**Ribosomal protein L15 (Os05g0274900), Oryza sativa**

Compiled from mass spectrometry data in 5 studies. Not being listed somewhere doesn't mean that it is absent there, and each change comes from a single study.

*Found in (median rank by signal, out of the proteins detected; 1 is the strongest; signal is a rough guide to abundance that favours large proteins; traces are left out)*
  seed; rank 170 of 6000 (1 study)
  leaf; rank 870 of 7700 (4 studies, 330 to 1900)

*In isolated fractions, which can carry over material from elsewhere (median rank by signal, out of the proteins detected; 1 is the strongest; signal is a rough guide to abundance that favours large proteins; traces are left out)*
  etiolated seedling, plasma membrane; rank 390 of 1500 (1 study)
  leaf sheath, plasma membrane; rank 540 of 1900 (1 study)

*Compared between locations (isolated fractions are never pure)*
  seed vs leaf — Oryza sativa — 5.7-fold higher (n=3)